# CHLRE_12g489750v5 (Cilia- and flagella-associated protein 52) in Chlamydomonas reinhardtii

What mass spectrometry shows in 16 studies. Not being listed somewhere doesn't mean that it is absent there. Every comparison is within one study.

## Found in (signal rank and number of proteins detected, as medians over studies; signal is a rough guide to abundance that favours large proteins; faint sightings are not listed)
• cultured cells | #1100 of 2800 (14 studies, middle half 910 to 1500)

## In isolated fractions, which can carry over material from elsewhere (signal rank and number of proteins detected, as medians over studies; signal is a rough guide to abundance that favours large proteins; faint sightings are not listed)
• cilia | #11 of 1100 (1 study)
• cultured cells, cilia | #23 of 820 (1 study)